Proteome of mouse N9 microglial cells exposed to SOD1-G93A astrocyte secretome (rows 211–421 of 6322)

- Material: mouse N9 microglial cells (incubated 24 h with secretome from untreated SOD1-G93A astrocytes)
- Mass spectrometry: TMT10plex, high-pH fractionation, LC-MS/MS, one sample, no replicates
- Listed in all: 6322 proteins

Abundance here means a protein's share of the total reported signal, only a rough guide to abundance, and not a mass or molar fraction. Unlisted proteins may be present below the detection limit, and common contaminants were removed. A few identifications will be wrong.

| gene | accession | abundance (ppm) |
| --- | --- | --- |
| DIAPH1 | E9PV41 | 710 |
| Myo1e | E9Q634 | 710 |
| Slc25a13 | Q9QXX4 | 710 |
| Ipo5 | Q8BKC5 | 710 |
| ATP2A2 | J3KMM5 | 710 |
| Eif3c | Q8R1B4 | 710 |
| HIP1 | A0A0J9YUX9 | 710 |
| Pgam1 | Q3U7Z6 | 710 |
| Anxa1 | P10107 | 700 |
| Psmd1 | Q3TXS7 | 700 |
| PABPC4 | A3KFU5 | 700 |
| Itgb2 | P11835 | 690 |
| EIF4G1 | E9PVC5 | 690 |
| SLC25A3 | G5E902 | 690 |
| PFKP | Q8C605 | 680 |
| Ndufs1 | Q91VD9 | 680 |
| Rpl6 | P47911 | 680 |
| Atic | Q9CWJ9 | 680 |
| Anxa5 | P48036 | 680 |
| Tcp1 | P11983 | 680 |
| RRP12 | Q3UJA1 | 680 |
| Farsb | Q9WUA2 | 680 |
| Upf1 | Q9EPU0 | 670 |
| EFTUD2 | A2AH85 | 670 |
| YARS | A2A7S7 | 670 |
| Vps35l | Q8BWQ6 | 670 |
| CLUH | A0A0R4J140 | 670 |
| HNRNPA3 | A2AL12 | 660 |
| RUVBL2 | Q3TXT7 | 660 |
| Lman1 | Q9D0F3 | 660 |
| Ddx1 | Q91VR5 | 660 |
| Tufm | Q8BFR5 | 660 |
| Glud1 | P26443 | 650 |
| Copb2 | O55029 | 650 |
| Rpl7a | P12970 | 650 |
| Tpp2 | Q64514 | 650 |
| VPS35 | Q3TRJ1 | 650 |
| Nat10 | Q8K224 | 650 |
| Ddx46 | Q569Z5 | 650 |
| Vwa8 | Q8CC88 | 650 |
| Cs | Q9CZU6 | 640 |
| Cul1 | Q9WTX6 | 640 |
| ADSS | B9EIE9 | 640 |
| SMC4 | E9Q2X6 | 640 |
| RPL10 | I7HLV2 | 640 |
| THOP1 | A0A0R4IZY0 | 640 |
| Mcm5 | P49718 | 640 |
| Lonp1 | Q8CGK3 | 640 |
| Pabpc1 | P29341 | 640 |
| Ap3b1 | Q9Z1T1 | 640 |
| Tars1 | Q9D0R2 | 630 |
| Xdh | Q00519 | 630 |
| Gnl3 | Q8CI11 | 630 |
| PLEK | Q5F271 | 630 |
| Pfas | Q5SUR0 | 630 |
| EIF4G2 | G3XA17 | 630 |
| Ssb | P32067 | 630 |
| MRTO4 | A2AMU9 | 630 |
| Mthfd1 | Q922D8 | 630 |
| Gfm1 | Q8K0D5 | 630 |
| Smchd1 | Q6P5D8 | 630 |
| Mdh1 | P14152 | 630 |
| Cct2 | P80314 | 620 |
| Asns | Q61024 | 620 |
| Idh2 | P54071 | 620 |
| Ywhae | P62259 | 620 |
| Mcm3 | P25206 | 620 |
| SEC23IP | G3X928 | 620 |
| RRBP1 | A2AVJ7 | 620 |
| Qars1 | Q8BML9 | 620 |
| Nop56 | Q9D6Z1 | 610 |
| Pgm1 | Q9D0F9 | 610 |
| Hnrnpm | Q9D0E1 | 610 |
| H2-L | P01897 | 610 |
| Smarca5 | Q91ZW3 | 610 |
| Gatm | Q9D964 | 610 |
| Psmd3 | P14685 | 600 |
| ACSL1 | D3Z041 | 600 |
| Suclg2 | Q9Z2I8 | 600 |
| Psmc1 | P62192 | 600 |
| Dnajc13 | G3X922 | 600 |
| Kntc1 | Q8C3Y4 | 600 |
| VAT1 | Q499X4 | 600 |
| HNRNPK | B2M1R6 | 600 |
| Got1 | P05201 | 600 |
| Rps6 | P62754 | 590 |
| Aacs | Q9D2R0 | 590 |
| Paics | Q9DCL9 | 590 |
| SPCS2 | A0A140LHG8 | 590 |
| RBPJ | A0A0J9YTV5 | 590 |
| Idh3a | Q9D6R2 | 590 |
| MARS | E9QB02 | 590 |
| Ctsb | P10605 | 590 |
| HNRNPL | G5E924 | 580 |
| Prpf6 | Q91YR7 | 580 |
| HUWE1 | A2AFQ0 | 580 |
| DNAJC3 | Q3UFV9 | 580 |
| Gpd2 | Q64521 | 580 |
| MYO5A | D3YZ62 | 580 |
| Sms | P97355 | 580 |
| Acsl4 | Q9QUJ7 | 580 |
| Rpl12 | P35979 | 580 |
| RPA1 | Q5SWN2 | 580 |
| HK1 | G3UVV4 | 580 |
| Baz1b | Q9Z277 | 580 |
| PSAT1 | Q543K5 | 570 |
| BZW1 | A0A087WQS2 | 570 |
| Pls3 | Q99K51 | 570 |
| Dld | O08749 | 570 |
| Mthfd1l | Q3V3R1 | 570 |
| Ivd | Q9JHI5 | 570 |
| Rnh1 | Q91VI7 | 570 |
| Snrnp70 | Q62376 | 570 |
| Dkc1 | Q9ESX5 | 570 |
| Ddx5 | Q61656 | 570 |
| Asl | Q91YI0 | 560 |
| Psmd6 | Q99JI4 | 560 |
| Eif2s1 | Q6ZWX6 | 560 |
| ATP5C1 | A2AKU9 | 560 |
| Cert1 | Q9EQG9 | 560 |
| Nomo1 | Q6GQT9 | 560 |
| Utp15 | Q8C7V3 | 550 |
| Rfc5 | Q5HZI8 | 550 |
| ACTR3 | Q3ULF7 | 550 |
| Puf60 | Q3UEB3 | 550 |
| Numa1 | E9Q7G0 | 550 |
| Lap3 | Q9CPY7 | 550 |
| Uggt1 | Q6P5E4 | 550 |
| Eif3l | Q8QZY1 | 550 |
| Nup155 | Q99P88 | 550 |
| SERBP1 | Q3UMP4 | 550 |
| Cfl1 | P18760 | 540 |
| Psmc5 | P62196 | 540 |
| Arcn1 | Q5XJY5 | 540 |
| Niban2 | Q8R1F1 | 540 |
| Dnajc7 | Q9QYI3 | 540 |
| Rps7 | P62082 | 540 |
| Ppib | P24369 | 540 |
| NPM1 | Q5SQB0 | 540 |
| Dst | Q91ZU6 | 540 |
| Mta2 | Q9R190 | 540 |
| Hars1 | Q61035 | 540 |
| POLR2A | A0A0R4J0V5 | 540 |
| HSPE1 | Q4KL76 | 540 |
| SF3B1 | G5E866 | 530 |
| Eif5b | Q05D44 | 530 |
| CKAP5 | A0A0R4J0K2 | 530 |
| NCF1 | F8WH69 | 530 |
| Usp14 | Q9JMA1 | 530 |
| Hsd17b4 | P51660 | 530 |
| Erap1 | Q9EQH2 | 530 |
| Cdk1 | P11440 | 530 |
| Flii | Q9JJ28 | 530 |
| VDAC2 | G3UX26 | 530 |
| E9QAZ2 | E9QAZ2 | 530 |
| Cat | P24270 | 530 |
| Bzw2 | Q91VK1 | 530 |
| Lig1 | P37913 | 530 |
| Xpo1 | Q6P5F9 | 520 |
| FERMT3 | Q3TEE6 | 520 |
| DDX18 | B2RUM8 | 520 |
| Pdcd6ip | Q9WU78 | 520 |
| Nudc | O35685 | 520 |
| Oas1a | P11928 | 520 |
| Nans | Q99J77 | 520 |
| Gdi2 | Q61598 | 520 |
| Psma3 | O70435 | 520 |
| Cebpz | P53569 | 510 |
| Mat2a | Q3THS6 | 510 |
| Psmc2 | P46471 | 510 |
| Nsf | P46460 | 510 |
| Nampt | Q99KQ4 | 510 |
| Abcb7 | Q61102 | 510 |
| PSMA7 | Q542H2 | 510 |
| Abce1 | P61222 | 510 |
| Actr2 | P61161 | 510 |
| Top2b | Q64511 | 510 |
| TMED2 | A2RS53 | 510 |
| Psma6 | Q9QUM9 | 510 |
| Ctsd | P18242 | 510 |
| Sdha | Q8K2B3 | 510 |
| Supt5h | O55201 | 510 |
| PSMC3 | A0A087WPH7 | 500 |
| Cul2 | Q9D4H8 | 500 |
| KARS | Q3TIV6 | 500 |
| Btk | P35991 | 500 |
| Atp1a1 | Q8VDN2 | 500 |
| Birc6 | O88738 | 500 |
| Capzb | P47757 | 500 |
| CLIC1 | Q542F1 | 500 |
| Acadm | P45952 | 500 |
| Nnt | Q61941 | 500 |
| Galnt7 | Q80VA0 | 500 |
| Trim28 | Q62318 | 490 |
| Nars1 | Q8BP47 | 490 |
| Wdr1 | O88342 | 490 |
| Psmb8 | P28063 | 490 |
| CCDC93 | E9QAD4 | 490 |
| Gfpt1 | P47856 | 490 |
| Uap1l1 | Q3TW96 | 490 |
| Snx5 | Q9D8U8 | 490 |
| Rps15a | P62245 | 490 |
| Ctr9 | Q62018 | 490 |
| GM20425 | E9Q035 | 480 |
| Tmem214 | Q8BM55 | 480 |
| Gtpbp4 | Q99ME9 | 480 |
| Hnrnpc | Q9Z204 | 480 |
| Copb1 | Q9JIF7 | 480 |
| Atp2b1 | G5E829 | 480 |
| EHD4 | Q3TM70 | 480 |
| Nup133 | Q8R0G9 | 480 |